Title: Proteins co-purifying with HA-tagged sigma E from unstressed Streptomyces coelicolor

Sigma E (σE) of Streptomyces coelicolor is an extracytoplasmic function sigma factor, a detachable subunit that directs RNA polymerase core to specific promoters, typically in response to cell-envelope stress. The study behind these data also found that σE can act as a direct repressor, binding promoter-like sequences and blocking transcription started upstream. To find its binding partners, σE was tagged with an HA epitope at its own chromosomal locus. Anti-HA pull-downs from exponentially growing cultures in Na-glutamate medium were compared with identical pull-downs from the untagged wild-type strain, which shows what binds the antibody and beads nonspecifically.

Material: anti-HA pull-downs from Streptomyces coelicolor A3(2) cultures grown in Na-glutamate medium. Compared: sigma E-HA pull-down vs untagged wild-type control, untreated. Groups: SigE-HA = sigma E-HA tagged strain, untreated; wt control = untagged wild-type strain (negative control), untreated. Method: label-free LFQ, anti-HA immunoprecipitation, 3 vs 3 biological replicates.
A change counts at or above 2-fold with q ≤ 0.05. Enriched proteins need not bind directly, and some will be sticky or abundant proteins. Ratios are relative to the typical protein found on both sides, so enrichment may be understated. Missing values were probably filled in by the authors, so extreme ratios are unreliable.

Of 1129 proteins compared, 1 was enriched.

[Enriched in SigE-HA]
symbol,name,factor,same direction in
sigE,RNA polymerase sigma-E factor,850-fold,3/3

σE itself stands clearly above the untagged background, confirming that the bait was captured. Ribosomal proteins sit modestly higher as a group in the tagged pull-downs, which may reflect weak co-purification rather than specific partners.